## ATP binding cassette subfamily B member 1 (ABCB1), Canis lupus

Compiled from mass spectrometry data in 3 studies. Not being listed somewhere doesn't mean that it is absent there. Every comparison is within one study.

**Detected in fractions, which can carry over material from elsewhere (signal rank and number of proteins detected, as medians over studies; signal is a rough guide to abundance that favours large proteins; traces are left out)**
- MDCK cells, extracellular vesicles  rank 140 of 570 (1 study)
- ileum, mucus  rank 350 of 3100 (1 study)
- proximal colon, mucus  rank 680 of 3200 (1 study)
- jejunum, mucus  rank 900 of 3500 (1 study)
- duodenum, mucus  rank 960 of 3300 (1 study)

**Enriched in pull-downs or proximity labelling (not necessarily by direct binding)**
- anti-GFP pull-downs from MDCK-C7 cells expressing tagged human claudins or GFP; claudin 12 pull-down vs GFP alone: 2.4x (n=4)
- anti-GFP pull-downs from MDCK-C7 cells expressing tagged human claudins or GFP; claudin 15 pull-down vs GFP alone: 4x (n=4)
- anti-GFP pull-downs from MDCK-C7 cells expressing tagged human claudins or GFP; claudin 16 pull-down vs GFP alone: 2x (n=3)
- anti-GFP pull-downs from MDCK-C7 cells expressing tagged human claudins or GFP; claudin 5 pull-down vs GFP alone: 7.5x (n=4)